Importin subunit alpha-3 (Kpna4), Mus musculus [O35343] (entries 1 to 176 of 353)

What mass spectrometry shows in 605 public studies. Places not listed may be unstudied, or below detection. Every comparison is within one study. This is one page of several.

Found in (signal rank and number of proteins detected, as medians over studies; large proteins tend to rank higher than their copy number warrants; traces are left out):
* iKras PDAC cells: #540 of 5100 (1 study)
* embryonic cerebral cortex: #600 of 6200 (2 studies, 420 to 790)
* mini-oocytes: #680 of 6000 (1 study)
* bEnd.3 cells: #640 of 5300 (2 studies, 530 to 750)
* bone marrow inflammatory monocytes: #740 of 6700 (1 study)
* pericytes: #740 of 5000 (1 study)
* granulosa cells: #590 of 3200 (1 study)
* 3T3-L1 adipocytes: #570 of 3000 (1 study)
* lens fiber cells: #510 of 2300 (1 study)
* kidney medullary cells: #700 of 4200 (1 study)
* gonadal white adipocytes: #940 of 7600 (1 study)
* spinal cord macrophages: #1000 of 8400 (1 study)
* mIMCD-3 cells: #800 of 5100 (2 studies, 620 to 970)
* MutuDC cells: #910 of 6400 (1 study)
* fetal liver HSPCs: #700 of 3800 (1 study)
* neuroblastoma tumor: #1000 of 8200 (2 studies, 810 to 1300)
* LM3 cells: #900 of 5800 (1 study)
* NCU10K cells: #720 of 3600 (1 study)
* cultured microglia: #1000 of 7000 (1 study)
* lung fibroblasts: #1000 of 7100 (1 study)
* CD4+ T cells: #1000 of 6600 (8 studies, middle half 920 to 2000)
* bone marrow pro/pre-B cells: #830 of 4200 (1 study)
* liver endothelial cells: #830 of 4100 (1 study)
* mammary tumor cells: #680 of 2700 (1 study)
* quadriceps muscle: #740 of 3100 (3 studies, 660 to 1100)
* reticulocytes: #590 of 1900 (1 study)
* peripheral nerve: #730 of 2900 (1 study)
* primary myoblasts: #970 of 5000 (2 studies, 800 to 1100)
* Pfa1 cells: #880 of 4100 (1 study)
* lung adenocarcinoma cells: #1000 of 5500 (1 study)
* nucleus pulposus: #940 of 4300 (1 study)
* thymus: #1300 of 7800 (3 studies, 1100 to 3600)
* soleus muscle: #1000 of 4800 (3 studies, 980 to 1700)
* tenocytes: #1200 of 6200 (1 study)
* CLU177 cells: #960 of 4100 (1 study)
* cerebral microvessels: #720 of 2300 (1 study)
* IMG microglial cells: #1300 of 7700 (2 studies, 1200 to 1500)
* fibroblasts: #1200 of 6400 (2 studies, 1100 to 1300)
* Pfa1 embryonic fibroblasts: #680 of 1900 (1 study)
* calvarial osteoblasts: #1100 of 4800 (1 study)
* hematopoietic progenitor cells: #1300 of 6600 (1 study)
* rectus femoris muscle: #820 of 2700 (1 study)
* orthotopic ovarian tumor: #480 of 930 (1 study)
* BV-2 cells: #1200 of 6100 (4 studies, 940 to 1800)
* TtT/GF cells: #700 of 2000 (1 study)
* retinal progenitor cells: #1100 of 4700 (1 study)
* C2C12 cells: #1300 of 6100 (2 studies, 1200 to 1300)
* AML12 cells: #1000 of 3900 (2 studies, 930 to 1100)
* microglia: #1200 of 5600 (10 studies, middle half 850 to 1900)
* embryonic fibroblasts: #1100 of 4700 (25 studies, middle half 770 to 1700)
* spinal cord neural stem cells: #1200 of 5400 (1 study)
* bone marrow: #1400 of 7600 (2 studies, 1100 to 1800)
* cancer-associated fibroblasts: #1200 of 5500 (1 study)
* preosteoclasts: #1200 of 5600 (1 study)
* AML cells: #1200 of 5600 (1 study)
* Hoxb8 progenitor cells: #1100 of 4800 (1 study)
* cortical cultures: #1100 of 4200 (1 study)
* gastrocnemius muscle: #1200 of 4700 (2 studies, 1100 to 1300)
* lymph node T cells: #1400 of 7000 (1 study)
* pancreatic cancer cells: #1400 of 7100 (1 study)
* activated CD4+ T cells: #1200 of 4600 (2 studies, 1100 to 1200)
* testis: #1300 of 5500 (8 studies, middle half 950 to 1400)
* cortical cultures (Mus musculus with Human alphaherpesvirus 1): #1100 of 4100 (1 study)
* bone marrow-derived macrophages: #1200 of 5100 (11 studies, middle half 970 to 1500)
* CD8+ T cells: #1400 of 6500 (15 studies, middle half 1200 to 1800)
* gastruloids: #1200 of 5000 (1 study)
* full-grown oocytes: #1100 of 3800 (2 studies, 850 to 1300)
* blood progenitor cells: #1600 of 8300 (1 study)
* late 2-cell embryo: #1300 of 5200 (2 studies, 1100 to 1500)
* round spermatids: #1500 of 6100 (2 studies, 970 to 1900)
* bone marrow neutrophils: #1200 of 3800 (2 studies, 990 to 1300)
* lung tumor: #1300 of 5000 (2 studies, 990 to 1600)
* C2C12 myoblasts: #780 of 1700 (1 study)
* muscle satellite cells: #980 of 2700 (1 study)
* naive CD4+ T cells: #1100 of 3100 (3 studies, 690 to 1600)
* thoracic aorta: #1700 of 7900 (1 study)
* late 1-cell embryo: #1400 of 5200 (2 studies, 1300 to 1500)
* neural stem cells: #1200 of 4000 (3 studies, 640 to 1800)
* skin: #1500 of 5500 (2 studies, 1300 to 1600)
* activated B cells: #1800 of 7800 (2 studies, 1300 to 2300)
* small cell lung cancer cells: #1500 of 5700 (1 study)
* lung tumor-derived cells: #850 of 1800 (1 study)
* NIH-3T3 cells: #1500 of 5300 (6 studies, 720 to 2800)
* embryonic stem cells: #1500 of 5000 (24 studies, middle half 1200 to 2000)
* B cells: #1700 of 6800 (2 studies, 1600 to 1800)
* spleen T cells: #1200 of 3300 (1 study)
* blood basophils: #1300 of 3700 (1 study)
* cytotoxic T cells: #1700 of 6600 (5 studies, 770 to 2100)
* Th2 cells: #1800 of 7200 (2 studies, 1600 to 1900)
* lung neutrophils: #1300 of 4000 (2 studies, 1300 to 1400)
* blastocyst: #1400 of 4400 (3 studies, 1100 to 1400)
* activated T cells: #1000 of 2300 (1 study)
* γδT17 cells: #1700 of 6100 (1 study)
* natural killer cells: #1500 of 4600 (1 study)
* intestinal epithelial cells: #1800 of 7300 (1 study)
* cortical GFP-negative cells: #1500 of 4700 (1 study)
* Ba/F3 cells: #1500 of 4900 (3 studies, 880 to 2700)
* CT26 cells: #990 of 2100 (1 study)
* mast cells: #1800 of 6600 (1 study)
* cerebellum: #1700 of 6000 (7 studies, 1100 to 4500)
* GT1-7 cells: #1300 of 3700 (1 study)
* splenic red pulp macrophages: #1700 of 6400 (1 study)
* ovary: #1800 of 6900 (2 studies)
* splenic CD4+ T cells: #900 of 1700 (1 study)
* stomach: #1900 of 7700 (3 studies, 1700 to 2400)
* neural progenitor cells: #1500 of 4600 (2 studies, 1000 to 2000)
* KPK cells: #1300 of 3700 (1 study)
* MII oocytes: #1600 of 5200 (2 studies, 1400 to 1800)
* bone marrow-derived dendritic cells: #1300 of 3200 (1 study)
* kidney glomerulus: #2100 of 8800 (1 study)
* head: #1700 of 5800 (1 study)
* suprachiasmatic nucleus: #880 of 1500 (1 study)
* spleen: #1800 of 6300 (12 studies, middle half 1500 to 2200)
* naive CD8+ T cells: #1600 of 4700 (2 studies, 1500 to 1600)
* Hoxb8-derived macrophages: #1500 of 4300 (1 study)
* intestine: #2000 of 7600 (3 studies, 1900 to 3100)
* peritoneal exudate cells: #1600 of 4700 (1 study)
* B16 cells: #1800 of 5600 (1 study)
* olfactory bulb: #1400 of 3600 (3 studies, 1200 to 1600)
* hypothalamus: #1700 of 5000 (4 studies, 1300 to 2100)
* cerebral cortex: #1800 of 5600 (12 studies, middle half 1600 to 2600)
* circle of Willis: #1600 of 4000 (1 study)
* T cells: #2000 of 6800 (2 studies, 1600 to 2500)
* MPC3 cells: #1200 of 2500 (1 study)
* Hoxb8-derived neutrophils: #1600 of 3900 (1 study)
* retina: #1700 of 4500 (12 studies, middle half 1200 to 2000)
* cortico-hippocampal neurons: #1500 of 3800 (1 study)
* hippocampus: #1700 of 4800 (27 studies, middle half 1400 to 2400)
* lung: #1900 of 5700 (18 studies, middle half 1600 to 2100)
* heart left ventricle: #1500 of 3500 (4 studies, 920 to 2400)
* embryo head: #2200 of 7400 (1 study)
* gonadal adipose tissue: #2000 of 6400 (1 study)
* cultured hippocampal neurons: #1700 of 4400 (1 study)
* RIL-175 cells: #1100 of 1900 (1 study)
* posterior presomitic mesoderm: #2200 of 7400 (1 study)
* somites: #2200 of 7500 (1 study)
* reprogrammed hepatocytes: #1600 of 3800 (1 study)
* intestinal organoids: #1700 of 4600 (3 studies, 1400 to 2800)
* medial prefrontal cortex: #1300 of 2400 (1 study)
* anterior presomitic mesoderm: #2200 of 7500 (1 study)
* Neuro-2a cells: #1900 of 5200 (4 studies, 930 to 2500)
* skeletal muscle: #1600 of 3700 (10 studies, middle half 1200 to 1900)
* LLC cells: #1900 of 5500 (1 study)
* Hepa 1-6 cells: #2000 of 6100 (2 studies, 1800 to 2300)
* pancreatic epithelial cells: #1900 of 5400 (1 study)
* liver-recruited macrophages: #1800 of 4600 (1 study)
* small intestine: #2000 of 6000 (2 studies, 1200 to 2800)
* hippocampal neurons: #2400 of 8000 (1 study)
* bone marrow-derived macrophages (Mus musculus with Mycobacterium avium): #1200 of 2100 (1 study)
* jejunum: #2300 of 7600 (2 studies, 2000 to 2600)
* preCFU-E bone marrow progenitors: #1800 of 4400 (1 study)
* KP-1 cells: #1600 of 3600 (1 study)
* lacrimal gland: #1000 of 1500 (1 study)
* ML-1 cells: #2200 of 7000 (1 study)
* dentate gyrus: #1800 of 4700 (1 study)
* dorsal root ganglion: #2400 of 7900 (3 studies, 1600 to 2400)
* frontal cortex: #2000 of 5400 (2 studies, 1200 to 2700)
* morula: #1800 of 4300 (2 studies, 1300 to 2200)
* heart infarct border zone: #1400 of 2900 (1 study)
* peritoneal macrophages: #2200 of 6800 (1 study)
* primary hepatocytes: #1900 of 4900 (2 studies, 1600 to 2200)
* cortical thymic epithelial cells: #1500 of 2900 (1 study)
* neocortex: #1900 of 5100 (1 study)
* immortalized bone marrow-derived macrophages: #1700 of 3900 (4 studies, 1100 to 2300)
* left ventricle: #1900 of 4800 (4 studies, 1400 to 2500)
* C2C12 myotubes: #1700 of 3800 (3 studies, 720 to 1800)
* heart: #1800 of 4200 (27 studies, middle half 1300 to 2100)
* MH22a cells: #2200 of 6300 (1 study)
* triceps brachii muscle: #1200 of 2000 (1 study)
* epididymal white adipose tissue: #1900 of 4800 (3 studies, 1300 to 1900)
* brain: #2000 of 5200 (30 studies, middle half 1700 to 2600)
* kidney abscess (Mus musculus with Staphylococcus aureus): #1300 of 2100 (1 study)
* RAW264.7 cells (Mus musculus with Streptococcus suis): #1500 of 2800 (1 study)
* lineage-negative bone marrow cells: #1800 of 4000 (1 study)
* subcutaneous white adipose tissue: #2100 of 5900 (2 studies, 1900 to 2400)
* brain endothelial cells: #2000 of 4900 (4 studies, 1400 to 2300)